Title: VPS35B – Vacuolar protein sorting-associated protein 35B, Arabidopsis thaliana

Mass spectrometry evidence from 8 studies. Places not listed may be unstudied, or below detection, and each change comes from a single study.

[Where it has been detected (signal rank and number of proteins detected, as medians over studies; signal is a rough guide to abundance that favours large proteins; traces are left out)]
seed: rank 2900 of 7800 (1 study)
root: rank 3200 of 6600 (3 studies, 1700 to 4400)
whole plant: rank 4900 of 8500 (2 studies, 4100 to 5800)

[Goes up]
seeds of Arabidopsis thaliana accession Cvi-0 vs seeds of Arabidopsis thaliana accession Col-0 | Cvi-0 vs Col-0, imbibed seeds, polysomal fraction | 3.1-fold (n=3)
Arabidopsis thaliana plants | nitrogen starvation vs control with nitrogen, in atg5 knockout | 1.6-fold (n=4)
Arabidopsis thaliana plants | nitrogen starvation vs control with nitrogen, in atg7 knockout | 1.5-fold (n=4)
Arabidopsis thaliana plants | nitrogen starvation vs control with nitrogen, in atg8 nine-gene mutant | 2.1-fold (n=4)

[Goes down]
Arabidopsis thaliana plants | carbon starvation vs control with carbon, in atg7 knockout | 1.8-fold (n=4)

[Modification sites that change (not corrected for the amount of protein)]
K391 ubiquitination (K-ε-GG) (F4I0P8): 10-day-old Arabidopsis thaliana seedlings | dexamethasone (10 µM, 6 h, VND7 induction) vs mock, in VND7-VP16-GR line | 1.9-fold lower (n=4)